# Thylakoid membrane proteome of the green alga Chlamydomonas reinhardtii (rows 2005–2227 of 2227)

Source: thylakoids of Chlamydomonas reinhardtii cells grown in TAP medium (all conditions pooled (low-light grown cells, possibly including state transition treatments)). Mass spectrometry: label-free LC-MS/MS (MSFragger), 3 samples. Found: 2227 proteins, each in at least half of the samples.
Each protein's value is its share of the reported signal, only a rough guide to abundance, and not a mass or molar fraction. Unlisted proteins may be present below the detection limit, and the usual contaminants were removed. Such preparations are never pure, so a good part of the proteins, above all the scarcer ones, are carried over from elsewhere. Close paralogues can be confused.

CHLRE_06g292400v5 (Uncharacterized protein): 5.5 ppm, seen in 2 of 3; CHLRE_15g640350v5 (RAP domain-containing protein): 5.5 ppm; CHLRE_16g677250v5 (4HBT domain-containing protein): 5.5 ppm, seen in 2 of 3; CHLRE_12g504550v5 (Histone H2B): 5.5 ppm; PDAT1 (Phospholipid:diacylglycerol transferase): 5.5 ppm; CHLRE_13g587100v5 (Uncharacterized protein): 5.4 ppm; CHLRE_10g424850v5 (Uncharacterized protein): 5.4 ppm; CHLRE_07g336850v5 (Macro domain-containing protein): 5.4 ppm, seen in 2 of 3.
CHLRE_08g365450v5 (MYND-type domain-containing protein): 5.4 ppm; CHLRE_12g528950v5 (PUM-HD domain-containing protein): 5.3 ppm, seen in 2 of 3; CHLRE_12g507150v5 (Translation initiation factor IF-2): 5.3 ppm; CHLRE_03g155850v5 (SPOC domain-containing protein): 5.3 ppm, seen in 2 of 3; IFT81 (Intraflagellar transport protein 81): 5.3 ppm, seen in 2 of 3; CHLRE_17g734644v5 (Squalene monooxygenase): 5.3 ppm, seen in 2 of 3; CHLRE_01g023787v5 (ABC transporter domain-containing protein): 5.3 ppm; CHLRE_14g609950v5 (MYND-type domain-containing protein): 5.3 ppm, seen in 2 of 3.
CHLRE_09g396772v5 (Peptidase_M11 domain-containing protein): 5.2 ppm, seen in 2 of 3; CHLRE_13g569200v5 (Signal recognition particle 54 kDa protein): 5.2 ppm, seen in 2 of 3; CHLRE_03g172150v5 (SEC7 domain-containing protein): 5.2 ppm; CHLRE_06g256400v5 (PIPK domain-containing protein): 5.2 ppm, seen in 2 of 3; CHLRE_12g506750v5 (DUF3707 domain-containing protein): 5.2 ppm, seen in 2 of 3; CHLRE_10g447300v5 (Uncharacterized protein): 5.2 ppm, seen in 2 of 3; CHLRE_07g328075v5 (Uncharacterized protein): 5.1 ppm, seen in 2 of 3; CHLRE_01g017300v5 (Uncharacterized protein): 5.1 ppm, seen in 2 of 3.
CHLRE_17g708800v5 (Glutathione synthetase): 5.1 ppm, seen in 2 of 3; CHLRE_12g544700v5 (PUM-HD domain-containing protein): 5 ppm; CHLRE_04g227350v5 (Not3 domain-containing protein): 5 ppm; CHLRE_03g167924v5 (Very-long-chain (3R)-3-hydroxyacyl-CoA dehydratase): 5 ppm; CHLRE_01g030850v5 (Proteasome subunit alpha type): 5 ppm; CHLRE_10g453350v5 (RING-type domain-containing protein): 5 ppm, seen in 2 of 3; CHLRE_09g412150v5 (DNA-directed RNA polymerase): 5 ppm; CHLRE_01g045600v5 (Protein kinase domain-containing protein): 5 ppm, seen in 2 of 3.
CHLRE_09g388400v5 (Mitochondrial calcium uniporter regulator 1): 5 ppm, seen in 2 of 3; CHLRE_02g143667v5 (PAP_fibrillin domain-containing protein): 4.9 ppm, seen in 2 of 3; CHLRE_08g362650v5 (ANAPC4_WD40 domain-containing protein): 4.9 ppm; CHLRE_07g353700v5 (MYND-type domain-containing protein): 4.9 ppm, seen in 2 of 3; CHLRE_16g687966v5 (SAM domain-containing protein): 4.9 ppm, seen in 2 of 3; CHLRE_09g412750v5 (Non-specific serine/threonine protein kinase): 4.9 ppm; CHLRE_09g407650v5 (Folate-binding protein): 4.9 ppm, seen in 2 of 3; CHLRE_06g302850v5 (Rhodanese domain-containing protein): 4.8 ppm, seen in 2 of 3.
CHLRE_17g739250v5 (Protein kinase domain-containing protein): 4.8 ppm; CHLRE_12g524100v5 (MIF4G_like_2 domain-containing protein): 4.8 ppm; IFT27 (Intraflagellar transport protein 27): 4.8 ppm, seen in 2 of 3; CHLRE_12g485900v5 (PABC domain-containing protein): 4.7 ppm, seen in 2 of 3; CHLRE_02g113600v5 (Aurora kinase): 4.7 ppm, seen in 2 of 3; CHLRE_13g586200v5 (Uncharacterized protein): 4.7 ppm, seen in 2 of 3; CHLRE_10g418100v5 (Proteasome subunit alpha type): 4.7 ppm, seen in 2 of 3; CHLRE_03g157300v5 (Poly(A)-specific ribonuclease): 4.7 ppm, seen in 2 of 3.
CHLRE_09g411300v5 (DUF1845 domain-containing protein): 4.7 ppm, seen in 2 of 3; CHLRE_07g326100v5 (Uncharacterized protein): 4.7 ppm, seen in 2 of 3; CHLRE_06g259600v5 (Vps53_N domain-containing protein): 4.7 ppm, seen in 2 of 3; CHLRE_09g416700v5 (Class I SAM-dependent methyltransferase): 4.7 ppm; CHLRE_03g151600v5 (Uncharacterized protein): 4.7 ppm, seen in 2 of 3; CHLRE_10g432400v5 (RAP domain-containing protein): 4.7 ppm, seen in 2 of 3; CrMPK2 (Mitogen-activated protein kinase): 4.7 ppm, seen in 2 of 3; CHLRE_06g268200v5 (ABC transporter permease): 4.7 ppm, seen in 2 of 3.
CHLRE_06g296500v5 (Uncharacterized protein): 4.7 ppm, seen in 2 of 3; CHLRE_04g212300v5 (FHA domain-containing protein): 4.7 ppm; CHLRE_06g261900v5 (Uncharacterized protein): 4.6 ppm; CHLRE_11g474950v5 (Ion_trans domain-containing protein): 4.6 ppm; CHLRE_07g326600v5 (Thioredoxin domain-containing protein): 4.6 ppm, seen in 2 of 3; CHLRE_07g325550v5 (Diacylglycerol kinase): 4.6 ppm, seen in 2 of 3; CHLRE_12g520650v5 (Tubby C-terminal domain-containing protein): 4.5 ppm; CHLRE_13g579582v5 (CBM20 domain-containing protein): 4.5 ppm, seen in 2 of 3.
CHLRE_07g315700v5 (Peptidylprolyl isomerase): 4.5 ppm, seen in 2 of 3; CHLRE_16g668350v5 (Uncharacterized protein): 4.4 ppm, seen in 2 of 3; CHLRE_02g095082v5 (Nucleosome assembly protein): 4.4 ppm, seen in 2 of 3; CHLRE_13g566250v5 (Uncharacterized protein): 4.4 ppm, seen in 2 of 3; DAW1 (Dynein assembly factor with WD repeat domains 1): 4.4 ppm, seen in 2 of 3; CHLRE_09g392282v5 (Dynein heavy chain): 4.3 ppm, seen in 2 of 3; CHLRE_02g086887v5 (Peptidase S59 domain-containing protein): 4.3 ppm, seen in 2 of 3; CHLRE_07g321300v5 (bPH_2 domain-containing protein): 4.2 ppm, seen in 2 of 3.
CHLRE_01g046652v5 (tRNA-binding domain-containing protein): 4.2 ppm, seen in 2 of 3; CHLRE_01g039350v5 (NADPH--hemoprotein reductase): 4.2 ppm, seen in 2 of 3; CHLRE_16g694208v5 (RanBP2-type domain-containing protein): 4.1 ppm, seen in 2 of 3; CHLRE_02g118900v5 (GAMM1 protein): 4.1 ppm, seen in 2 of 3; CHLRE_16g688800v5 (Uncharacterized protein): 4.1 ppm, seen in 2 of 3; CHLRE_13g577500v5 (t-SNARE coiled-coil homology domain-containing protein): 4 ppm, seen in 2 of 3; CHLREDRAFT_111274 (Ribosome biogenesis protein BOP1 homolog): 4 ppm, seen in 2 of 3; CHLRE_07g335300v5 (3-oxoacyl-[acyl-carrier-protein] synthase): 4 ppm, seen in 2 of 3.
CHLRE_08g370601v5 (U3 small nucleolar ribonucleoprotein protein MPP10): 4 ppm, seen in 2 of 3; CHLRE_11g467576v5 (SAP domain-containing protein): 4 ppm, seen in 2 of 3; CHLRE_13g578150v5 (4-hydroxy-4-methyl-2-oxoglutarate aldolase): 4 ppm, seen in 2 of 3; CHLRE_17g709350v5 (Uncharacterized protein): 4 ppm, seen in 2 of 3; CHLRE_06g259800v5 (MI domain-containing protein): 3.9 ppm; CHLRE_07g338350v5 (Iron-sulfur cluster biosynthesis family protein): 3.9 ppm, seen in 2 of 3; CHLRE_09g400997v5 (Rieske domain-containing protein): 3.9 ppm; CHLRE_12g493550v5 (TPR_REGION domain-containing protein): 3.9 ppm.
CHLRE_07g347100v5 (Glucose-6-phosphate 1-epimerase): 3.9 ppm, seen in 2 of 3; CHLRE_03g164900v5 (Protein kinase domain-containing protein): 3.9 ppm, seen in 2 of 3; CHLRE_17g708600v5 (Histone H2B): 3.9 ppm, seen in 2 of 3; CHLRE_09g406200v5 (Proline--tRNA ligase): 3.9 ppm, seen in 2 of 3; CHLRE_03g176400v5 (Protein kinase domain-containing protein): 3.9 ppm, seen in 2 of 3; CHLRE_11g478850v5 (PAP_fibrillin domain-containing protein): 3.9 ppm, seen in 2 of 3; CHLRE_12g554700v5 (R-SNARE protein, Sec22-family): 3.9 ppm, seen in 2 of 3; CHLRE_17g732850v5 (Thioredoxin domain-containing protein): 3.9 ppm, seen in 2 of 3.
CHLRE_01g019200v5 (Ribosomal RNA processing 1): 3.9 ppm, seen in 2 of 3; CHLRE_06g275450v5 (Protein kinase domain-containing protein): 3.8 ppm, seen in 2 of 3; CHLRE_08g380300v5 (Peptide-methionine (S)-S-oxide reductase): 3.8 ppm, seen in 2 of 3; CHLRE_09g387763v5 (Glycerol-3-phosphate dehydrogenase): 3.8 ppm, seen in 2 of 3; CHLRE_17g744997v5 (FAD_binding_2 domain-containing protein): 3.8 ppm; CHLRE_01g034380v5 (RanBP2-type domain-containing protein): 3.7 ppm, seen in 2 of 3; CHLRE_14g630301v5 (CRM domain-containing protein): 3.7 ppm, seen in 2 of 3; CHLRE_07g336600v5 (alpha-1,2-Mannosidase): 3.7 ppm.
CHLRE_04g216600v5 (AAA domain-containing protein): 3.7 ppm, seen in 2 of 3; CHLRE_06g307100v5 (LysM domain-containing protein): 3.6 ppm, seen in 2 of 3; CHLRE_17g718350v5 (Signal recognition particle receptor subunit beta): 3.6 ppm, seen in 2 of 3; CHLRE_17g725650v5 (Bile Acid:Na+ symporter family): 3.6 ppm; CHLRE_12g544600v5 (Calpain catalytic domain-containing protein): 3.6 ppm, seen in 2 of 3; TRXy (Thioredoxin y): 3.6 ppm, seen in 2 of 3; CHLRE_11g474800v5 (Ornithine aminotransferase): 3.5 ppm, seen in 2 of 3; CHLRE_11g468400v5 (AAA domain-containing protein): 3.5 ppm, seen in 2 of 3.
CHLRE_13g568850v5 (Iron-sulfur cluster assembly protein): 3.5 ppm, seen in 2 of 3; CHLRE_11g467575v5 (Clp R domain-containing protein): 3.5 ppm, seen in 2 of 3; CHLRE_12g499150v5 (ACT domain-containing protein): 3.5 ppm, seen in 2 of 3; CHLRE_08g365600v5 (Thiamine phosphate synthase): 3.5 ppm, seen in 2 of 3; CHLRE_01g049000v5 (4a-hydroxytetrahydrobiopterin dehydratase): 3.4 ppm, seen in 2 of 3; IFT74 (Intraflagellar transport protein 74): 3.4 ppm, seen in 2 of 3; CHLRE_02g110750v5 (Chlorophyll a-b binding protein, chloroplastic): 3.4 ppm, seen in 2 of 3; CHLRE_14g628050v5 (Conserved oligomeric Golgi complex subunit 1): 3.4 ppm, seen in 2 of 3.
CHLRE_02g102450v5 (WD_REPEATS_REGION domain-containing protein): 3.4 ppm, seen in 2 of 3; CHLRE_02g083300v5 (CCHC-type domain-containing protein): 3.4 ppm; CHLRE_09g390986v5 (AA_TRNA_LIGASE_II domain-containing protein): 3.4 ppm, seen in 2 of 3; DRC10 (Dynein regulatory complex protein 10): 3.4 ppm, seen in 2 of 3; CHLRE_14g628702v5 (BLM10_mid domain-containing protein): 3.4 ppm; CHLRE_13g607000v5 (Aminoacyl-histidine dipeptidase): 3.4 ppm, seen in 2 of 3; CHLRE_01g001550v5 (Translation initiation factor IF-3): 3.3 ppm, seen in 2 of 3; CHLRE_17g718950v5 (ATPase_AAA_core domain-containing protein): 3.3 ppm, seen in 2 of 3.
CHLRE_17g726100v5 (PolyA_pol domain-containing protein): 3.2 ppm; CHLRE_09g405750v5 (Carbonic anhydrase): 3.2 ppm, seen in 2 of 3; CHLRE_14g611517v5 (GST C-terminal domain-containing protein): 3.2 ppm, seen in 2 of 3; CHLRE_07g353230v5 (ADP-ribosylglycohydrolase): 3.2 ppm, seen in 2 of 3; CHLRE_09g400553v5 (Serine/threonine-protein kinase TOR): 3.2 ppm; CHLRE_14g615800v5 (Ion channel): 3.2 ppm, seen in 2 of 3; CHLRE_09g394954v5 (Membrane-associated protein): 3.2 ppm; CHLRE_07g357900v5 (Calnexin): 3.2 ppm, seen in 2 of 3.
CHLRE_04g211600v5 (Non-specific serine/threonine protein kinase): 3.1 ppm, seen in 2 of 3; CHLRE_07g335750v5 (Uncharacterized protein): 3.1 ppm, seen in 2 of 3; CHLRE_10g428678v5 (tRNA uridine 5-carboxymethylaminomethyl modification enzyme GidA): 3.1 ppm, seen in 2 of 3; CHLRE_04g231124v5 (Uncharacterized protein): 3.1 ppm; CHLRE_01g016556v5 (Casein kinase II subunit beta): 3.1 ppm, seen in 2 of 3; CHLRE_09g396950v5 (MFS domain-containing protein): 3.1 ppm, seen in 2 of 3; CHLRE_07g320950v5 (Alfin domain-containing protein): 3.1 ppm, seen in 2 of 3; CHLRE_07g336200v5 (Ubiquitinyl hydrolase 1): 3 ppm, seen in 2 of 3.
CHLRE_16g662902v5 (Translation initiation factor eIF-2B subunit beta): 3 ppm, seen in 2 of 3; CHLRE_09g415600v5 (CBM20 domain-containing protein): 3 ppm, seen in 2 of 3; CHLRE_02g095104v5 (SPT2 chromatin protein): 3 ppm, seen in 2 of 3; CHLRE_09g402450v5 (AAA domain-containing protein): 2.9 ppm, seen in 2 of 3; CHLRE_12g513701v5 (RNA helicase): 2.9 ppm; CHLRE_14g619550v5 (PROTEASOME_ALPHA_1 domain-containing protein): 2.9 ppm, seen in 2 of 3; CHLRE_06g304800v5 (Epidermal growth factor receptor substrate 15-like 1): 2.9 ppm, seen in 2 of 3; CHLRE_06g298600v5 (MYND-type domain-containing protein): 2.9 ppm, seen in 2 of 3.
CHLRE_09g392655v5 (C2 NT-type domain-containing protein): 2.8 ppm; CHLRE_06g291850v5 (ANK_REP_REGION domain-containing protein): 2.8 ppm; SGT1 (Peptidyl serine alpha-galactosyltransferase): 2.8 ppm, seen in 2 of 3; CHLRE_01g028200v5 (DEAD-box ATP-dependent RNA helicase 30): 2.8 ppm, seen in 2 of 3; CHLRE_06g272250v5 (DUF3707 domain-containing protein): 2.8 ppm, seen in 2 of 3; CHLRE_01g043450v5 (Uncharacterized protein): 2.8 ppm, seen in 2 of 3; CHLRE_07g337100v5 (Uncharacterized protein): 2.7 ppm, seen in 2 of 3; CHLRE_14g617300v5 (Signal peptide peptidase): 2.7 ppm, seen in 2 of 3.
CHLRE_01g016528v5 (Probable bifunctional methylthioribulose-1-phosphate dehydratase/enolase-phosphatase E1): 2.7 ppm, seen in 2 of 3; CHLRE_05g243150v5 (Protein-serine/threonine phosphatase): 2.7 ppm, seen in 2 of 3; CHLRE_10g443550v5 (Protein-serine/threonine phosphatase): 2.7 ppm, seen in 2 of 3; DHC1 (Dynein-1-alpha heavy chain, flagellar inner arm I1 complex): 2.7 ppm, seen in 2 of 3; CHLRE_12g542950v5 (Nup54 domain-containing protein): 2.7 ppm, seen in 2 of 3; TBCCd1 (Tubulin binding cofactor C domain-containing protein 1): 2.6 ppm, seen in 2 of 3; CHLRE_12g557900v5 (EXPERA domain-containing protein): 2.6 ppm, seen in 2 of 3; Q39579 (Dynein 11 kDa light chain, flagellar outer arm): 2.6 ppm, seen in 2 of 3.
CHLRE_12g536550v5 (Uncharacterized protein): 2.6 ppm, seen in 2 of 3; CHLRE_16g684650v5 (Uncharacterized protein): 2.5 ppm, seen in 2 of 3; CHLRE_07g313302v5 (DNA-directed RNA polymerases I and III subunit RPAC1): 2.5 ppm, seen in 2 of 3; CHLRE_07g343850v5 (Armadillo repeat-containing 6): 2.5 ppm, seen in 2 of 3; CHLRE_03g174300v5 (Uncharacterized protein): 2.4 ppm, seen in 2 of 3; CHLRE_13g561850v5 (PfkB domain-containing protein): 2.4 ppm, seen in 2 of 3; DYF13 (Intraflagellar transport protein 56): 2.4 ppm, seen in 2 of 3; CHLRE_02g099300v5 (ANK_REP_REGION domain-containing protein): 2.4 ppm, seen in 2 of 3.
CHLRE_03g159950v5 (NUC153 domain-containing protein): 2.4 ppm, seen in 2 of 3; CHLRE_10g444400v5 (TOG domain-containing protein): 2.3 ppm, seen in 2 of 3; FLA10 (Kinesin-like protein FLA10): 2.3 ppm, seen in 2 of 3; CHLRE_13g604300v5 (Uncharacterized protein): 2.2 ppm; CHLRE_06g273250v5 (Glycerol-3-phosphate acyltransferase): 2.2 ppm, seen in 2 of 3; CHLRE_17g696300v5 (RING-type E3 ubiquitin transferase): 2.2 ppm; CHLRE_26g756597v5 (HECT domain-containing protein): 2.1 ppm, seen in 2 of 3; CHLRE_03g205550v5 (Protein kinase domain-containing protein): 2.1 ppm, seen in 2 of 3.
CHLRE_13g579566v5 (CBM_25 domain-containing protein): 2.1 ppm, seen in 2 of 3; CHLRE_16g659600v5 (CBF domain-containing protein): 2.1 ppm, seen in 2 of 3; CHLRE_03g205137v5 (LisH domain-containing protein): 2.1 ppm, seen in 2 of 3; CHLRE_01g014050v5 (Zinc finger CCCH domain-containing protein 15): 1.9 ppm; CHLRE_03g191850v5 (Ketoreductase domain-containing protein): 1.9 ppm, seen in 2 of 3; CHLRE_08g384864v5 (MYND-type domain-containing protein): 1.9 ppm, seen in 2 of 3; CHLRE_17g714050v5 (Histone H2B): 1.9 ppm, seen in 2 of 3; CHLRE_14g629000v5 (Nucleotide-diphospho-sugar transferase domain-containing protein): 1.8 ppm.
CHLRE_02g074900v5 (SMP-LTD domain-containing protein): 1.8 ppm, seen in 2 of 3; CHLRE_11g467751v5 (Hist_deacetyl domain-containing protein): 1.8 ppm; CHLRE_17g702650v5 (HMG box domain-containing protein): 1.8 ppm, seen in 2 of 3; CHLRE_16g680900v5 (DNA-directed RNA polymerase subunit): 1.7 ppm, seen in 2 of 3; CHLRE_02g095121v5 (S4 domain-containing protein): 1.7 ppm, seen in 2 of 3; CHLRE_01g051000v5 (Methyltransferase domain-containing protein): 1.7 ppm, seen in 2 of 3; CHLRE_02g082300v5 (Ribosomal RNA-processing protein 14): 1.6 ppm; CHLRE_10g436650v5 (ATP-dependent RNA helicase): 1.6 ppm, seen in 2 of 3.
CHLRE_08g377200v5 (PHD-type domain-containing protein): 1.6 ppm, seen in 2 of 3; KLP1 (Kinesin-like protein KLP1): 1.6 ppm, seen in 2 of 3; CHLRE_17g702800v5 (TPR_REGION domain-containing protein): 1.5 ppm; CHLRE_12g529200v5 (CCHC-type domain-containing protein): 1.5 ppm, seen in 2 of 3; CHLRE_03g190281v5 (RNase III domain-containing protein): 1.5 ppm, seen in 2 of 3; CHLRE_16g688526v5 (Protein kinase domain-containing protein): 1.5 ppm, seen in 2 of 3; CHLRE_16g673550v5 (Methylthioribose-1-phosphate isomerase): 1.5 ppm, seen in 2 of 3; CHLRE_17g705550v5 (THO complex subunit 5B): 1.4 ppm.
CHLRE_16g662150v5 (CCB1): 1.4 ppm, seen in 2 of 3; CHLRE_17g743597v5 (Rab-GAP TBC domain-containing protein): 1.4 ppm, seen in 2 of 3; CHLRE_16g683950v5 (SRP54-type proteins GTP-binding domain-containing protein): 1.4 ppm, seen in 2 of 3; CHLRE_16g648850v5 (ATP_transf domain-containing protein): 1.4 ppm, seen in 2 of 3; CHLRE_14g621000v5 (TPR_REGION domain-containing protein): 1.2 ppm; CHLRE_12g560450v5 (Methyl-accepting transducer domain-containing protein): 1.1 ppm, seen in 2 of 3; CHLRE_12g499750v5 (RRM domain-containing protein): 1.1 ppm, seen in 2 of 3; CHLRE_10g443300v5 (NIMA-related kinase 5): 1.1 ppm.
CHLRE_13g564400v5 (Uncharacterized protein): 0.82 ppm, seen in 2 of 3; CHLRE_10g464850v5 (Peptide-methionine (S)-S-oxide reductase): 0.8 ppm, seen in 2 of 3; CHLRE_10g436900v5 (Phosphatidate cytidylyltransferase, mitochondrial): 0.77 ppm, seen in 2 of 3; CHLRE_17g697334v5 (VWFA domain-containing protein): 0.71 ppm, seen in 2 of 3; CHLRE_17g714550v5 (Histone H2B): 0.65 ppm, seen in 2 of 3; CHLRE_12g515600v5 (Translation initiation factor IF-2): 0.63 ppm, seen in 2 of 3; CHLRE_11g467739v5 (TRAF3-interacting protein 1): 0.18 ppm.